**NUDT2, Bis(5'-nucleosyl)-tetraphosphatase [asymmetrical] in Equus caballus**

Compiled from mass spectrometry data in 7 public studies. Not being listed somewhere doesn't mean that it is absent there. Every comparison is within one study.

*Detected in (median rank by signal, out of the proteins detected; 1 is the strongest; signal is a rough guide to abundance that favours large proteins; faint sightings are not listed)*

- left ventricle; no. 820 of 3600 (2 studies, 680 to 970)
- right atrium; no. 910 of 3900 (2 studies, 800 to 1000)
- left atrium; no. 820 of 3100 (3 studies, 780 to 1200)
- right ventricle; no. 1000 of 4600 (1 study)
- superficial digital flexor tendon; no. 1400 of 4600 (1 study)
- articular cartilage; no. 1100 of 3000 (1 study)
- endometrium; no. 960 of 2000 (1 study)
- common digital extensor tendon; no. 1500 of 3800 (1 study)
- myofibroblasts; no. 1500 of 3200 (1 study)
- deep digital flexor tendon; no. 1900 of 3900 (1 study)